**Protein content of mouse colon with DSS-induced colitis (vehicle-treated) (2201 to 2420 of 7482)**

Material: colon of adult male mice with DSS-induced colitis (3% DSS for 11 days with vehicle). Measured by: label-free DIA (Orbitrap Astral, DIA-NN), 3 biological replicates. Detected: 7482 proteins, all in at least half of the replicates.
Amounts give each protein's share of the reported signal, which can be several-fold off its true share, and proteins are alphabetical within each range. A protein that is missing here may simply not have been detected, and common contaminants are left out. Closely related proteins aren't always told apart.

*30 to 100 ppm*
* Abca1 (Phospholipid-transporting ATPase ABCA1) [P41233]
* Acbd5 (Acyl-CoA-binding domain-containing protein 5) [Q5XG73]
* Acin1 (Apoptotic chromatin condensation inducer in the nucleus) [Q9JIX8]
* Acot9 (Acyl-coenzyme A thioesterase 9, mitochondrial) [Q9R0X4]
* Acp5 (Tartrate-resistant acid phosphatase type 5) [Q05117]
* Acsf3 (Malonate--CoA ligase ACSF3, mitochondrial) [Q3URE1]
* Acsl1 (Long-chain-fatty-acid--CoA ligase 1) [P41216]
* Actr8 (Actin-related protein 8) [Q8R2S9]
* Ada (Adenosine deaminase) [P03958]
* Agrn (Agrin) [M0QWP1]
* Aim2 (Interferon-inducible protein AIM2) [Q91VJ1]
* Alad (Delta-aminolevulinic acid dehydratase) [P10518]
* Aldh1l2 (Mitochondrial 10-formyltetrahydrofolate dehydrogenase) [Q8K009]
* Aldh5a1 (Succinate-semialdehyde dehydrogenase, mitochondrial) [Q8BWF0]
* Aldh6a1 (Methylmalonate-semialdehyde/malonate-semialdehyde dehydrogenase [acylating], mitochondrial) [Q9EQ20]
* Aldh7a1 (Alpha-aminoadipic semialdehyde dehydrogenase) [Q9DBF1]
* Ap3b1 (AP-3 complex subunit beta-1) [Q9Z1T1]
* Aqp4 (Aquaporin-4) [P55088]
* Arhgap25 (Rho GTPase-activating protein 25) [Q8BYW1]
* Ascc1 (Activating signal cointegrator 1 complex subunit 1) [Q9D8Z1]
* Ash2l (Set1/Ash2 histone methyltransferase complex subunit ASH2) [Q91X20]
* Atg7 (Ubiquitin-like modifier-activating enzyme ATG7) [Q9D906]
* Atp2b1 (Plasma membrane calcium-transporting ATPase 1) [G5E829]
* Bag3 (BAG family molecular chaperone regulator 3) [Q9JLV1]
* Bax (Apoptosis regulator BAX) [Q07813]
* Bud13 (BUD13 homolog) [Q8R149]
* Bzw2 (eIF5-mimic protein 1) [Q91VK1]
* Ca3 (Carbonic anhydrase 3) [P16015]
* Cacna2d1 (Voltage-dependent calcium channel subunit alpha-2/delta-1) [O08532]
* Camk2g (Calcium/calmodulin-dependent protein kinase type II subunit gamma) [Q923T9]
* Cars1 (Cysteine--tRNA ligase, cytoplasmic) [Q9ER72]
* Casp12 (Caspase-12) [O08736]
* Ccdc22 (Coiled-coil domain-containing protein 22) [Q9JIG7]
* Ccdc47 (PAT complex subunit CCDC47) [Q9D024]
* Ccm2 (Cerebral cavernous malformations protein 2 homolog) [Q8K2Y9]
* Cd200 (OX-2 membrane glycoprotein) [O54901]
* Chkb (Choline/ethanolamine kinase) [O55229]
* Chmp1a (Charged multivesicular body protein 1a) [Q921W0]
* Chmp3 (Charged multivesicular body protein 3) [Q9CQ10]
* Col5a2 (Collagen alpha-2(V) chain) [Q3U962]
* Commd5 (COMM domain-containing protein 5) [A0A0R4J0U7]
* Cops3 (COP9 signalosome complex subunit 3) [O88543]
* Cops6 (COP9 signalosome complex subunit 6) [O88545]
* Coro2a (Coronin-2A) [Q8C0P5]
* Cpox (Oxygen-dependent coproporphyrinogen-III oxidase, mitochondrial) [P36552]
* Cpt1a (Carnitine O-palmitoyltransferase 1, liver isoform) [P97742]
* Csde1 (Cold shock domain-containing protein E1) [Q91W50]
* Ctbp2 (C-terminal-binding protein 2) [P56546]
* Cth (Cystathionine gamma-lyase) [Q8VCN5]
* Cyfip2 (Cytoplasmic FMR1-interacting protein 2) [Q5SQX6]
* Dbt (Lipoamide acyltransferase component of branched-chain alpha-keto acid dehydrogenase complex, mitochondrial) [P53395]
* Dctn3 (Dynactin subunit 3) [Q9Z0Y1]
* Derl1 (Derlin-1) [Q99J56]
* Dhcr7 (7-dehydrocholesterol reductase) [O88455]
* Dhrs7b (Dehydrogenase/reductase SDR family member 7B) [Q99J47]
* Dhx36 (ATP-dependent DNA/RNA helicase DHX36) [Q8VHK9]
* Diaph2 (Protein diaphanous homolog 2) [O70566]
* Dnmt1 (DNA (cytosine-5)-methyltransferase 1) [P13864]
* Dohh (Deoxyhypusine hydroxylase) [Q99LN9]
* Drg1 (Developmentally-regulated GTP-binding protein 1) [P32233]
* Drg2 (Developmentally-regulated GTP-binding protein 2) [Q9QXB9]
* Emc8 (ER membrane protein complex subunit 8) [O70378]
* Entpd1 (Ectonucleoside triphosphate diphosphohydrolase 1) [P55772]
* Erg28 (Ergosterol biosynthetic protein 28 homolog) [Q9ERY9]
* Esyt2 (Extended synaptotagmin-2) [Q3TZZ7]
* Exoc1 (Exocyst complex component 1) [Q8R3S6]
* Fa2h (Fatty acid 2-hydroxylase) [Q5MPP0]
* Fam20b (Glycosaminoglycan xylosylkinase) [Q8VCS3]
* Fam3b (Protein FAM3B) [Q9D309]
* Flii (Protein flightless-1 homolog) [Q9JJ28]
* Fth1 (Ferritin heavy chain) [P09528]
* Fundc2 (FUN14 domain-containing protein 2) [Q9D6K8]
* Fxr1 (RNA-binding protein FXR1) [Q61584]
* G3bp2 (Ras GTPase-activating protein-binding protein 2) [P97379]
* Gaa (Lysosomal alpha-glucosidase) [P70699]
* Galk2 (N-acetylgalactosamine kinase) [Q68FH4]
* Gar1 (H/ACA ribonucleoprotein complex subunit 1) [Q9CY66]
* Gbp7 (Guanylate-binding protein 7) [Q91Z40]
* Gclm (Glutamate--cysteine ligase regulatory subunit) [O09172]
* Gfap (Glial fibrillary acidic protein) [P03995]
* Gid8 (Glucose-induced degradation protein 8 homolog) [Q9D7M1]
* Glrx5 (Glutaredoxin-related protein 5, mitochondrial) [Q80Y14]
* Gm27029 (Predicted gene, 27029) [A2A4P3]
* Gnl3 (Guanine nucleotide-binding protein-like 3) [Q8CI11]
* Gphn (Gephyrin) [Q8BUV3]
* H2-DMa (H2-M alpha) [Q31621]
* Hacd3 (Very-long-chain (3R)-3-hydroxyacyl-CoA dehydratase 3) [Q8K2C9]
* Hibch (3-hydroxyisobutyryl-CoA hydrolase, mitochondrial) [Q8QZS1]
* Hspb6 (Heat shock protein beta-6) [Q5EBG6]
* Ighv7-3 (Immunoglobulin heavy variable 7-3) [A0A075B5R2]
* Igkv12-41 (Immunoglobulin kappa chain variable 12-41) [P01635]
* Igkv12-44 (Immunoglobulin kappa variable 12-44) [A0A140T8M2]
* Insl5 (Insulin-like peptide INSL5) [Q9WUG6]
* Irgm2 (Immunity-related GTPase family M protein 2) [A0A140LIF8]
* Itgal (Integrin alpha-L) [P24063]
* Itgav (Integrin alpha-V) [P43406]
* Itgax (Integrin alpha-X) [Q9QXH4]
* Itgb3 (Integrin beta-3) [O54890]
* Kif3b (Kinesin-like protein KIF3B) [Q61771]
* Kpna3 (Importin subunit alpha-4) [O35344]
* L1cam (L1 cell adhesion molecule) [Q6PGJ3]
* Lama1 (Laminin subunit alpha-1) [P19137]
* Ldah (Lipid droplet-associated hydrolase) [A0A1W2P7T7]
* Lnpep (Leucyl-cystinyl aminopeptidase) [Q8C129]
* Lpcat3 (Lysophospholipid acyltransferase 5) [Q91V01]
* Lzic (Protein LZIC) [Q8K3C3]
* Mansc1 (MANSC domain-containing protein 1) [Q9CR33]
* Map1b (Microtubule-associated protein 1B) [P14873]
* Map2k3 (Dual specificity mitogen-activated protein kinase kinase 3) [O09110]
* Marcksl1 (MARCKS-related protein) [P28667]
* Mat2b (Methionine adenosyltransferase 2 subunit beta) [Q99LB6]
* Mbnl1 (Muscleblind like splicing regulator 1) [A0A0A6YVV8]
* Mcm4 (DNA replication licensing factor MCM4) [P49717]
* Mcm5 (DNA replication licensing factor MCM5) [P49718]
* Mcu (Calcium uniporter protein, mitochondrial) [Q3UMR5]
* Mecr (Enoyl-[acyl-carrier-protein] reductase, mitochondrial) [Q9DCS3]
* Mesd (LRP chaperone MESD) [Q9ERE7]
* Mrps27 (Small ribosomal subunit protein mS27) [Q8BK72]
* Mrps28 (Small ribosomal subunit protein bS1m) [Q9CY16]
* Msra (Mitochondrial peptide methionine sulfoxide reductase) [Q9D6Y7]
* Mta2 (Metastasis-associated protein MTA2) [Q9R190]
* Mthfd1l (Monofunctional C1-tetrahydrofolate synthase, mitochondrial) [Q3V3R1]
* Muc17 (Mucin 17, cell surface associated) [E9PWP7]
* Mustn1 (Musculoskeletal embryonic nuclear protein 1) [Q99JI1]
* Mvd (Diphosphomevalonate decarboxylase) [Q99JF5]
* Mxra7 (Matrix-remodeling-associated protein 7) [Q9CZH7]
* Ndufaf5 (Arginine-hydroxylase NDUFAF5, mitochondrial) [A2APY7]
* Ndufb6 (NADH dehydrogenase [ubiquinone] 1 beta subcomplex subunit 6) [Q3UIU2]
* Ndufb9 (NADH dehydrogenase [ubiquinone] 1 beta subcomplex subunit 9) [Q9CQJ8]
* Nectin2 (Nectin-2) [P32507]
* Nes (Nestin) [Q6P5H2]
* Nfu1 (NFU1 iron-sulfur cluster scaffold homolog, mitochondrial) [Q9QZ23]
* Nherf2 (Na(+)/H(+) exchange regulatory cofactor NHE-RF2) [Q9JHL1]
* Nmi (N-myc-interactor) [O35309]
* Nolc1 (Nucleolar and coiled-body phosphoprotein 1) [E9Q5C9]
* Npl (N-acetylneuraminate lyase) [Q9DCJ9]
* Nsdhl (Sterol-4-alpha-carboxylate 3-dehydrogenase, decarboxylating) [Q9R1J0]
* Nub1 (NEDD8 ultimate buster 1) [P54729]
* Nudt21 (Cleavage and polyadenylation specificity factor subunit 5) [Q9CQF3]
* Nup205 (Nucleoporin 205) [A0A0J9YUD5]
* Nup58 (Nucleoporin p58/p45) [Q8R332]
* Nup93 (Nuclear pore complex protein Nup93) [Q8BJ71]
* Oas3 (2'-5'-oligoadenylate synthase 3) [Q8VI93]
* Opa1 (Dynamin-like GTPase OPA1, mitochondrial) [P58281]
* Pcsk1n (ProSAAS) [Q9QXV0]
* Pdlim4 (PDZ and LIM domain protein 4) [P70271]
* Pin1 (Peptidyl-prolyl cis-trans isomerase NIMA-interacting 1) [Q9QUR7]
* Plin3 (Perilipin-3) [Q9DBG5]
* Plpbp (Pyridoxal phosphate homeostasis protein) [Q9Z2Y8]
* Pls3 (Plastin-3) [B1AX58]
* Pmpcb (Mitochondrial-processing peptidase subunit beta) [Q9CXT8]
* Polr2b (DNA-directed RNA polymerase II subunit RPB2) [Q8CFI7]
* Polr2d (DNA-directed RNA polymerase II subunit RPB4) [Q9D7M8]
* Ppm1b (protein-serine/threonine phosphatase) [Q99NF7]
* Ppox (Protoporphyrinogen oxidase) [P51175]
* Ppp1r12c (Protein phosphatase 1 regulatory subunit 12C) [Q3UMT1]
* Ppp1r2 (Protein phosphatase inhibitor 2) [Q9DCL8]
* Ppp2r5d (Serine/threonine-protein phosphatase 2A 56 kDa regulatory subunit) [Q91V89]
* Ppp6r3 (Serine/threonine-protein phosphatase 6 regulatory subunit 3) [Q922D4]
* Ppt1 (Palmitoyl-protein thioesterase 1) [O88531]
* Prkab2 (5'-AMP-activated protein kinase subunit beta-2) [Q6PAM0]
* Prss30 (Serine protease 30) [Q9QYZ9]
* Ptbp3 (Polypyrimidine tract-binding protein 3) [Q8BHD7]
* Ptgr3 (Prostaglandin reductase-3) [Q8BGC4]
* Ptpn1 (Tyrosine-protein phosphatase non-receptor type 1) [P35821]
* Ptpn11 (Tyrosine-protein phosphatase non-receptor type 11) [P35235]
* QNG1 (Queuosine 5'-phosphate N-glycosylase/hydrolase) [G3X8U3]
* Rab35 (Ras-related protein Rab-35) [Q6PHN9]
* Rfk (Riboflavin kinase) [Q8CFV9]
* Rpe (Ribulose-phosphate 3-epimerase) [Q8VEE0]
* Rrm1 (Ribonucleoside-diphosphate reductase large subunit) [P07742]
* Sbf1 (Myotubularin-related protein 5) [Q6ZPE2]
* Scn7a (Sodium channel protein type 7 subunit alpha) [B1AYL1]
* Sec24c (SEC24 homolog C, COPII coat complex component) [G3X972]
* Sh3pxd2b (SH3 and PX domain-containing protein 2B) [A2AAY5]
* Shtn1 (Shootin-1) [Q8K2Q9]
* Sirpa (Tyrosine-protein phosphatase non-receptor type substrate 1) [P97797]
* Skt (Sickle tail protein) [A2AQ25]
* Slc25a10 (Mitochondrial dicarboxylate carrier) [Q9QZD8]
* Slc38a7 (Sodium-coupled neutral amino acid transporter 7) [Q8BWH0]
* Slc4a2 (Anion exchange protein 2) [P13808]
* Smc3 (Structural maintenance of chromosomes protein 3) [Q9CW03]
* Smyd2 (N-lysine methyltransferase SMYD2) [Q8R5A0]
* Snf8 (Vacuolar-sorting protein SNF8) [Q9CZ28]
* Sntb2 (Beta-2-syntrophin) [Q61235]
* Sort1 (Sortilin) [Q6PHU5]
* Srp68 (Signal recognition particle subunit SRP68) [Q8BMA6]
* Srp9 (Signal recognition particle 9 kDa protein) [P49962]
* Ssbp1 (Single-stranded DNA-binding protein) [Q8R2K3]
* Sting1 (Stimulator of interferon genes protein) [Q3TBT3]
* Strn (Striatin) [O55106]
* Sun2 (SUN domain-containing protein 2) [Q8BJS4]
* Supt7l (STAGA complex 65 subunit gamma) [Q9CZV5]
* Susd2 (Sushi domain-containing protein 2) [Q9DBX3]
* Synpo (Synaptopodin) [E9Q3E2]
* Taok3 (Serine/threonine-protein kinase TAO3) [Q8BYC6]
* Tfam (Transcription factor A, mitochondrial) [P40630]
* Thop1 (Thimet oligopeptidase) [A0A0R4IZY0]
* Tln2 (Talin 2) [A0A1L1SQ51]
* Tmbim6 (Bax inhibitor 1) [Q9D2C7]
* Top3b (DNA topoisomerase 3-beta-1) [Q9Z321]
* Trex1 (Three-prime repair exonuclease 1) [Q91XB0]
* Trip10 (Cdc42-interacting protein 4) [Q8CJ53]
* Tsc2 (TSC complex subunit 2) [A0A2I3BPP1]
* Tsfm (Elongation factor Ts, mitochondrial) [Q9CZR8]
* Tspan9 (Tetraspanin-9) [Q8BJU2]
* Ttc27 (Tetratricopeptide repeat protein 27) [Q8CD92]
* Ttll12 (Tubulin--tyrosine ligase-like protein 12) [Q3UDE2]
* Tubgcp2 (Gamma-tubulin complex component 2) [Q921G8]
* Ube2m (NEDD8-conjugating enzyme Ubc12) [P61082]
* Ubr5 (Ubiquitin protein ligase E3 component n-recognin 5) [A0A2I3BQS6]
* Ubtf (Upstream binding transcription factor, RNA polymerase I) [A2AWT5]
* Uchl1 (Ubiquitin carboxyl-terminal hydrolase isozyme L1) [Q9R0P9]
* Upf1 (Regulator of nonsense transcripts 1) [Q9EPU0]
* Vps8 (Vacuolar protein sorting-associated protein 8 homolog) [Q0P5W1]
* Vwa1 (von Willebrand factor A domain-containing protein 1) [Q8R2Z5]
* Xpo4 (Exportin-4) [Q9ESJ0]
* Ybx3 (Y-box-binding protein 3) [Q9JKB3]
* Zw10 (Centromere/kinetochore protein zw10 homolog) [O54692]
* Zzef1 (Zinc finger, ZZ-type with EF hand domain 1) [A0A140LJ04]